# TG 14:1_32:0

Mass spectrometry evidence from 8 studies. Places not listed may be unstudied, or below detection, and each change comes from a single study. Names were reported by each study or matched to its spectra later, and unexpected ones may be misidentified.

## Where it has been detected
- blood plasma (Homo sapiens); 3 studies
- blood serum (Homo sapiens); 1 study
- umbilical cord blood plasma (Homo sapiens); 1 study
- MCF-7 cells (Homo sapiens); 1 study
- T-47D cells (Homo sapiens); 1 study
- A549 cells (Homo sapiens); 1 study

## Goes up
- TLR3 ligand (48 h) vs no ligand, both preloaded with acetylated LDL, in bone marrow-derived macrophages from male C57BL/6J mice: 4.1-fold (n=4)
- TLR4 ligand (48 h) vs no ligand, both preloaded with acetylated LDL, in bone marrow-derived macrophages from male C57BL/6J mice: 25-fold (n=4)
- TLR7 ligand (48 h) vs no ligand, both preloaded with acetylated LDL, in bone marrow-derived macrophages from male C57BL/6J mice: 16-fold (n=4)
- TLR9 ligand (48 h) vs no ligand, both preloaded with acetylated LDL, in bone marrow-derived macrophages from male C57BL/6J mice: 1.7-fold (n=4)
- TLR9 ligand (24 h) vs untreated, in bone marrow-derived macrophages differentiated in culture from C57BL/6J mice: quantified only in TLR9 24 h (n=4)
- giredestrant (1 nM, 7 days) vs DMSO, in human MCF-7 breast cancer cells: 1.8-fold (n=4)
- giredestrant plus palbociclib (7 days) vs DMSO, in human MCF-7 breast cancer cells: 2.3-fold (n=4)

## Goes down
- giredestrant plus palbociclib (7 days) vs DMSO, in human T-47D breast cancer cells: 2.3-fold (n=4)